Drebrin like (DBNL), Equus caballus

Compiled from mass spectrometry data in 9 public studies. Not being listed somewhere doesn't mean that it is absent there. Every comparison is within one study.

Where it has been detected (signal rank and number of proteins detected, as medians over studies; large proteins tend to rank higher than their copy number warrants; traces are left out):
• myofibroblasts: rank 210 of 3200 (1 study)
• synovial fluid: rank 160 of 670 (1 study)
• uterine fluid: rank 200 of 360 (1 study)
• common digital extensor tendon: rank 820 of 3800 (1 study)
• superficial digital flexor tendon: rank 900 of 4600 (1 study)
• deep digital flexor tendon: rank 990 of 3900 (1 study)
• articular cartilage: rank 1300 of 3000 (1 study)
• right atrium: rank 1600 of 3900 (2 studies, 1500 to 1600)
• right ventricle: rank 1700 of 4600 (1 study)
• endometrium: rank 1300 of 2000 (1 study)
• left atrium: rank 1600 of 3100 (3 studies, 1100 to 1600)
• left ventricle: rank 1800 of 3600 (2 studies, 1700 to 1800)